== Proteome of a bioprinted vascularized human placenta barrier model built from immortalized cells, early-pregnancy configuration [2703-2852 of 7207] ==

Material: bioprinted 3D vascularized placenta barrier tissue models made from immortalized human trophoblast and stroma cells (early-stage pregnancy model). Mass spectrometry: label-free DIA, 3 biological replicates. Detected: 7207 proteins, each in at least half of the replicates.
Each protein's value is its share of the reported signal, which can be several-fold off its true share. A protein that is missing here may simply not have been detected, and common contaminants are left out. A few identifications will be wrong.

{"rank": 2703, "gene": "RFK", "protein name": "Riboflavin kinase", "share (ppm)": 36}
{"rank": 2704, "gene": "SLC33A1", "protein name": "Acetyl-coenzyme A transporter 1", "share (ppm)": 36}
{"rank": 2705, "gene": "AIDA", "protein name": "Axin interactor, dorsalization-associated protein", "share (ppm)": 36}
{"rank": 2706, "gene": "TRIOBP", "protein name": "TRIO and F-actin-binding protein", "share (ppm)": 36}
{"rank": 2707, "gene": "DHFR", "protein name": "Dihydrofolate reductase", "share (ppm)": 36}
{"rank": 2708, "gene": "GCC2", "protein name": "GRIP and coiled-coil domain-containing protein 2", "share (ppm)": 36}
{"rank": 2709, "gene": "CHST14", "protein name": "Carbohydrate sulfotransferase 14", "share (ppm)": 36}
{"rank": 2710, "gene": "SRP9", "protein name": "Signal recognition particle 9 kDa protein", "share (ppm)": 36}
{"rank": 2711, "gene": "PPP2R1B", "protein name": "Serine/threonine-protein phosphatase 2A 65 kDa regulatory subunit A beta isoform", "share (ppm)": 36}
{"rank": 2712, "gene": "CHLSN", "protein name": "Protein cholesin", "share (ppm)": 36}
{"rank": 2713, "gene": "DDX20", "protein name": "Probable ATP-dependent RNA helicase DDX20", "share (ppm)": 36}
{"rank": 2714, "gene": "INTS1", "protein name": "Integrator complex subunit 1", "share (ppm)": 36}
{"rank": 2715, "gene": "PRPF38B", "protein name": "Pre-mRNA-splicing factor 38B", "share (ppm)": 36}
{"rank": 2716, "gene": "CAPRIN1", "protein name": "Caprin-1", "share (ppm)": 36}
{"rank": 2717, "gene": "RABEP1", "protein name": "Rab GTPase-binding effector protein 1", "share (ppm)": 36}
{"rank": 2718, "gene": "CLNS1A", "protein name": "Methylosome subunit pICln", "share (ppm)": 36}
{"rank": 2719, "gene": "TTC7B", "protein name": "Tetratricopeptide repeat protein 7B", "share (ppm)": 36}
{"rank": 2720, "gene": "TPMT", "protein name": "Thiopurine S-methyltransferase", "share (ppm)": 36}
{"rank": 2721, "gene": "CRNKL1", "protein name": "Crooked neck-like protein 1", "share (ppm)": 36}
{"rank": 2722, "gene": "LAS1L", "protein name": "Ribosomal biogenesis protein LAS1L", "share (ppm)": 36}
{"rank": 2723, "gene": "POLR2C", "protein name": "DNA-directed RNA polymerase II subunit RPB3", "share (ppm)": 36}
{"rank": 2724, "gene": "SDAD1", "protein name": "Protein SDA1 homolog", "share (ppm)": 36}
{"rank": 2725, "gene": "NME3", "protein name": "Nucleoside diphosphate kinase 3", "share (ppm)": 36}
{"rank": 2726, "gene": "FYCO1", "protein name": "FYVE and coiled-coil domain-containing protein 1", "share (ppm)": 36}
{"rank": 2727, "gene": "CAVIN3", "protein name": "Caveolae-associated protein 3", "share (ppm)": 36}
{"rank": 2728, "gene": "WDR43", "protein name": "WD repeat-containing protein 43", "share (ppm)": 36}
{"rank": 2729, "gene": "TRIP4", "protein name": "Activating signal cointegrator 1", "share (ppm)": 36}
{"rank": 2730, "gene": "GOLGA2", "protein name": "Golgin subfamily A member 2", "share (ppm)": 36}
{"rank": 2731, "gene": "KPNA6", "protein name": "Importin subunit alpha-7", "share (ppm)": 36}
{"rank": 2732, "gene": "RPP30", "protein name": "Ribonuclease P protein subunit p30", "share (ppm)": 36}
{"rank": 2733, "gene": "SEPHS1", "protein name": "Selenide, water dikinase 1", "share (ppm)": 36}
{"rank": 2734, "gene": "ASCC2", "protein name": "Activating signal cointegrator 1 complex subunit 2", "share (ppm)": 36}
{"rank": 2735, "gene": "PIK3C3", "protein name": "Phosphatidylinositol 3-kinase catalytic subunit type 3", "share (ppm)": 36}
{"rank": 2736, "gene": "PBDC1", "protein name": "Protein PBDC1", "share (ppm)": 36}
{"rank": 2737, "gene": "IAH1", "protein name": "Isoamyl acetate-hydrolyzing esterase 1 homolog", "share (ppm)": 36}
{"rank": 2738, "gene": "DHODH", "protein name": "Dihydroorotate dehydrogenase (quinone), mitochondrial", "share (ppm)": 36}
{"rank": 2739, "gene": "TRRAP", "protein name": "Transformation/transcription domain-associated protein", "share (ppm)": 36}
{"rank": 2740, "gene": "GPR107", "protein name": "Protein GPR107", "share (ppm)": 36}
{"rank": 2741, "gene": "GTPBP1", "protein name": "GTP-binding protein 1", "share (ppm)": 36}
{"rank": 2742, "gene": "LIMCH1", "protein name": "LIM and calponin homology domains-containing protein 1", "share (ppm)": 36}
{"rank": 2743, "gene": "NDUFA6", "protein name": "NADH dehydrogenase [ubiquinone] 1 alpha subcomplex subunit 6", "share (ppm)": 36}
{"rank": 2744, "gene": "BCL2L13", "protein name": "Bcl-2-like protein 13", "share (ppm)": 36}
{"rank": 2745, "gene": "DDX60", "protein name": "Probable ATP-dependent RNA helicase DDX60", "share (ppm)": 36}
{"rank": 2746, "gene": "UAP1L1", "protein name": "UDP-N-acetylhexosamine pyrophosphorylase-like protein 1", "share (ppm)": 36}
{"rank": 2747, "gene": "ANKZF1", "protein name": "tRNA endonuclease ANKZF1", "share (ppm)": 35}
{"rank": 2748, "gene": "AUP1", "protein name": "Lipid droplet-regulating VLDL assembly factor AUP1", "share (ppm)": 35}
{"rank": 2749, "gene": "SF3B2", "protein name": "Splicing factor 3B subunit 2", "share (ppm)": 35}
{"rank": 2750, "gene": "GOLPH3", "protein name": "Golgi phosphoprotein 3", "share (ppm)": 35}
{"rank": 2751, "gene": "ARMH3", "protein name": "Armadillo-like helical domain-containing protein 3", "share (ppm)": 35}
{"rank": 2752, "gene": "RRP9", "protein name": "U3 small nucleolar RNA-interacting protein 2", "share (ppm)": 35}
{"rank": 2753, "gene": "BROX", "protein name": "BRO1 domain-containing protein BROX", "share (ppm)": 35}
{"rank": 2754, "gene": "EMC4", "protein name": "ER membrane protein complex subunit 4", "share (ppm)": 35}
{"rank": 2755, "gene": "ARSA", "protein name": "Arylsulfatase A", "share (ppm)": 35}
{"rank": 2756, "gene": "INHA", "protein name": "Inhibin alpha chain", "share (ppm)": 35}
{"rank": 2757, "gene": "KTI12", "protein name": "Protein KTI12 homolog", "share (ppm)": 35}
{"rank": 2758, "gene": "TBC1D23", "protein name": "TBC1 domain family member 23", "share (ppm)": 35}
{"rank": 2759, "gene": "PLD1", "protein name": "Phospholipase D1", "share (ppm)": 35}
{"rank": 2760, "gene": "LUZP1", "protein name": "Leucine zipper protein 1", "share (ppm)": 35}
{"rank": 2761, "gene": "LIN7C", "protein name": "Protein lin-7 homolog C", "share (ppm)": 35}
{"rank": 2762, "gene": "CD99", "protein name": "CD99 antigen", "share (ppm)": 35}
{"rank": 2763, "gene": "ZNF185", "protein name": "Zinc finger protein 185", "share (ppm)": 35}
{"rank": 2764, "gene": "IFT74", "protein name": "Intraflagellar transport protein 74 homolog", "share (ppm)": 35}
{"rank": 2765, "gene": "ALDH1B1", "protein name": "Aldehyde dehydrogenase X, mitochondrial", "share (ppm)": 35}
{"rank": 2766, "gene": "STING1", "protein name": "Stimulator of interferon genes protein", "share (ppm)": 35}
{"rank": 2767, "gene": "RECQL5", "protein name": "ATP-dependent DNA helicase Q5", "share (ppm)": 35}
{"rank": 2768, "gene": "ANAPC7", "protein name": "Anaphase-promoting complex subunit 7", "share (ppm)": 35}
{"rank": 2769, "gene": "DPM3", "protein name": "Dolichol-phosphate mannosyltransferase subunit 3", "share (ppm)": 35}
{"rank": 2770, "gene": "TBK1", "protein name": "Serine/threonine-protein kinase TBK1", "share (ppm)": 35}
{"rank": 2771, "gene": "USP34", "protein name": "Ubiquitin carboxyl-terminal hydrolase 34", "share (ppm)": 35}
{"rank": 2772, "gene": "ABHD14B", "protein name": "Putative protein-lysine deacylase ABHD14B", "share (ppm)": 35}
{"rank": 2773, "gene": "SPR", "protein name": "Sepiapterin reductase", "share (ppm)": 35}
{"rank": 2774, "gene": "TMEM131", "protein name": "Transmembrane protein 131", "share (ppm)": 35}
{"rank": 2775, "gene": "JAGN1", "protein name": "Protein jagunal homolog 1", "share (ppm)": 35}
{"rank": 2776, "gene": "MVK", "protein name": "Mevalonate kinase", "share (ppm)": 35}
{"rank": 2777, "gene": "TUBB2B", "protein name": "Tubulin beta-2B chain", "share (ppm)": 34}
{"rank": 2778, "gene": "THOC2", "protein name": "THO complex subunit 2", "share (ppm)": 34}
{"rank": 2779, "gene": "ANKLE2", "protein name": "Ankyrin repeat and LEM domain-containing protein 2", "share (ppm)": 34}
{"rank": 2780, "gene": "TBC1D24", "protein name": "TBC1 domain family member 24", "share (ppm)": 34}
{"rank": 2781, "gene": "IGFBP3", "protein name": "Insulin-like growth factor-binding protein 3", "share (ppm)": 34}
{"rank": 2782, "gene": "FBXL18", "protein name": "F-box/LRR-repeat protein 18", "share (ppm)": 34}
{"rank": 2783, "gene": "TDRD7", "protein name": "Tudor domain-containing protein 7", "share (ppm)": 34}
{"rank": 2784, "gene": "MAPKAPK2", "protein name": "MAP kinase-activated protein kinase 2", "share (ppm)": 34}
{"rank": 2785, "gene": "ZFPL1", "protein name": "Zinc finger protein-like 1", "share (ppm)": 34}
{"rank": 2786, "gene": "UHRF1", "protein name": "E3 ubiquitin-protein ligase UHRF1", "share (ppm)": 34}
{"rank": 2787, "gene": "COMMD4", "protein name": "COMM domain-containing protein 4", "share (ppm)": 34}
{"rank": 2788, "gene": "HDHD5", "protein name": "Haloacid dehalogenase-like hydrolase domain-containing 5", "share (ppm)": 34}
{"rank": 2789, "gene": "FAM91A1", "protein name": "Protein FAM91A1", "share (ppm)": 34}
{"rank": 2790, "gene": "TRIM47", "protein name": "E3 ubiquitin-protein ligase TRIM47", "share (ppm)": 34}
{"rank": 2791, "gene": "CNPY3", "protein name": "Protein canopy homolog 3", "share (ppm)": 34}
{"rank": 2792, "gene": "AASS", "protein name": "Alpha-aminoadipic semialdehyde synthase, mitochondrial", "share (ppm)": 34}
{"rank": 2793, "gene": "ARMC1", "protein name": "Armadillo repeat-containing protein 1", "share (ppm)": 34}
{"rank": 2794, "gene": "FKBP7", "protein name": "Peptidyl-prolyl cis-trans isomerase FKBP7", "share (ppm)": 34}
{"rank": 2795, "gene": "HSD17B7", "protein name": "3-keto-steroid reductase/17-beta-hydroxysteroid dehydrogenase 7", "share (ppm)": 34}
{"rank": 2796, "gene": "SUPV3L1", "protein name": "ATP-dependent RNA helicase SUPV3L1, mitochondrial", "share (ppm)": 34}
{"rank": 2797, "gene": "CDC23", "protein name": "Cell division cycle protein 23 homolog", "share (ppm)": 34}
{"rank": 2798, "gene": "MROH1", "protein name": "Maestro heat-like repeat-containing protein family member 1", "share (ppm)": 34}
{"rank": 2799, "gene": "DBI", "protein name": "Acyl-CoA-binding protein", "share (ppm)": 34}
{"rank": 2800, "gene": "HOOK3", "protein name": "Protein Hook homolog 3", "share (ppm)": 34}
{"rank": 2801, "gene": "EXOSC9", "protein name": "Exosome complex component RRP45", "share (ppm)": 34}
{"rank": 2802, "gene": "CARHSP1", "protein name": "Calcium-regulated heat-stable protein 1", "share (ppm)": 34}
{"rank": 2803, "gene": "TFIP11", "protein name": "Tuftelin-interacting protein 11", "share (ppm)": 34}
{"rank": 2804, "gene": "DAB2", "protein name": "Disabled homolog 2", "share (ppm)": 34}
{"rank": 2805, "gene": "GUK1", "protein name": "Guanylate kinase", "share (ppm)": 34}
{"rank": 2806, "gene": "INPP1", "protein name": "Inositol polyphosphate 1-phosphatase", "share (ppm)": 34}
{"rank": 2807, "gene": "GTPBP4", "protein name": "GTP-binding protein 4", "share (ppm)": 34}
{"rank": 2808, "gene": "FLT1", "protein name": "Vascular endothelial growth factor receptor 1", "share (ppm)": 33}
{"rank": 2809, "gene": "HPCAL1", "protein name": "Hippocalcin-like protein 1", "share (ppm)": 33}
{"rank": 2810, "gene": "ECI1", "protein name": "Enoyl-CoA delta isomerase 1, mitochondrial", "share (ppm)": 33}
{"rank": 2811, "gene": "EOGT", "protein name": "EGF domain-specific O-linked N-acetylglucosamine transferase", "share (ppm)": 33}
{"rank": 2812, "gene": "NEDD4", "protein name": "E3 ubiquitin-protein ligase NEDD4", "share (ppm)": 33}
{"rank": 2813, "gene": "COX5A", "protein name": "Cytochrome c oxidase subunit 5A, mitochondrial", "share (ppm)": 33}
{"rank": 2814, "gene": "IQGAP3", "protein name": "Ras GTPase-activating-like protein IQGAP3", "share (ppm)": 33}
{"rank": 2815, "gene": "EXOSC4", "protein name": "Exosome complex component RRP41", "share (ppm)": 33}
{"rank": 2816, "gene": "LLGL2", "protein name": "LLGL scribble cell polarity complex component 2", "share (ppm)": 33}
{"rank": 2817, "gene": "HEATR5A", "protein name": "HEAT repeat-containing protein 5A", "share (ppm)": 33}
{"rank": 2818, "gene": "CLEC14A", "protein name": "C-type lectin domain family 14 member A", "share (ppm)": 33}
{"rank": 2819, "gene": "CBX3", "protein name": "Chromobox protein homolog 3", "share (ppm)": 33}
{"rank": 2820, "gene": "REXO2", "protein name": "Oligoribonuclease, mitochondrial", "share (ppm)": 33}
{"rank": 2821, "gene": "PPFIA1", "protein name": "Liprin-alpha-1", "share (ppm)": 33}
{"rank": 2822, "gene": "TNS1", "protein name": "Tensin-1", "share (ppm)": 33}
{"rank": 2823, "gene": "PPIG", "protein name": "Peptidyl-prolyl cis-trans isomerase G", "share (ppm)": 33}
{"rank": 2824, "gene": "VPS50", "protein name": "Syndetin", "share (ppm)": 33}
{"rank": 2825, "gene": "ALG1", "protein name": "Chitobiosyldiphosphodolichol beta-mannosyltransferase", "share (ppm)": 33}
{"rank": 2826, "gene": "IPO8", "protein name": "Importin-8", "share (ppm)": 33}
{"rank": 2827, "gene": "TBC1D8B", "protein name": "TBC1 domain family member 8B", "share (ppm)": 33}
{"rank": 2828, "gene": "WDFY1", "protein name": "WD repeat and FYVE domain-containing protein 1", "share (ppm)": 33}
{"rank": 2829, "gene": "CYP20A1", "protein name": "Cytochrome P450 20A1", "share (ppm)": 33}
{"rank": 2830, "gene": "GET4", "protein name": "Golgi to ER traffic protein 4 homolog", "share (ppm)": 33}
{"rank": 2831, "gene": "CDC42BPA", "protein name": "Serine/threonine-protein kinase MRCK alpha", "share (ppm)": 33}
{"rank": 2832, "gene": "WASL", "protein name": "Actin nucleation-promoting factor WASL", "share (ppm)": 33}
{"rank": 2833, "gene": "RAE1", "protein name": "mRNA export factor RAE1", "share (ppm)": 33}
{"rank": 2834, "gene": "NAA16", "protein name": "N-alpha-acetyltransferase 16, NatA auxiliary subunit", "share (ppm)": 33}
{"rank": 2835, "gene": "RPL37A", "protein name": "Large ribosomal subunit protein eL43", "share (ppm)": 33}
{"rank": 2836, "gene": "SYNJ1", "protein name": "Synaptojanin-1", "share (ppm)": 33}
{"rank": 2837, "gene": "PCBP3", "protein name": "Poly(rC)-binding protein 3", "share (ppm)": 33}
{"rank": 2838, "gene": "TRA2A", "protein name": "Transformer-2 protein homolog alpha", "share (ppm)": 33}
{"rank": 2839, "gene": "SHC1", "protein name": "SHC-transforming protein 1", "share (ppm)": 33}
{"rank": 2840, "gene": "DNPH1", "protein name": "5-hydroxymethyl-dUMP N-hydrolase", "share (ppm)": 33}
{"rank": 2841, "gene": "BOP1", "protein name": "Ribosome biogenesis protein BOP1", "share (ppm)": 33}
{"rank": 2842, "gene": "MRPL38", "protein name": "Large ribosomal subunit protein mL38", "share (ppm)": 33}
{"rank": 2843, "gene": "SMARCAD1", "protein name": "SWI/SNF-related matrix-associated actin-dependent regulator of chromatin subfamily A containing DEAD/H box 1", "share (ppm)": 33}
{"rank": 2844, "gene": "SARS2", "protein name": "Serine--tRNA ligase, mitochondrial", "share (ppm)": 33}
{"rank": 2845, "gene": "EDIL3", "protein name": "EGF-like repeat and discoidin I-like domain-containing protein 3", "share (ppm)": 33}
{"rank": 2846, "gene": "PUM3", "protein name": "Pumilio homolog 3", "share (ppm)": 33}
{"rank": 2847, "gene": "TXNDC12", "protein name": "Thioredoxin domain-containing protein 12", "share (ppm)": 33}
{"rank": 2848, "gene": "PYCR2", "protein name": "Pyrroline-5-carboxylate reductase 2", "share (ppm)": 33}
{"rank": 2849, "gene": "MAVS", "protein name": "Mitochondrial antiviral-signaling protein", "share (ppm)": 33}
{"rank": 2850, "gene": "RANBP3", "protein name": "Ran-binding protein 3", "share (ppm)": 33}
{"rank": 2851, "gene": "PLCL2", "protein name": "Inactive phospholipase C-like protein 2", "share (ppm)": 33}
{"rank": 2852, "gene": "EMC3", "protein name": "ER membrane protein complex subunit 3", "share (ppm)": 33}